Title: COG4 (Conserved oligomeric Golgi complex subunit 4) in Gallus gallus

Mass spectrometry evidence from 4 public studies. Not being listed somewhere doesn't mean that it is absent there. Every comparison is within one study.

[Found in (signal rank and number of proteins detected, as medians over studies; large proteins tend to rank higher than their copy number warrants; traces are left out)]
- DT40 cells: no. 2400 of 5100 (2 studies, 2300 to 2600)
- midbrain: no. 2800 of 5800 (1 study)
- liver: no. 3600 of 5300 (1 study)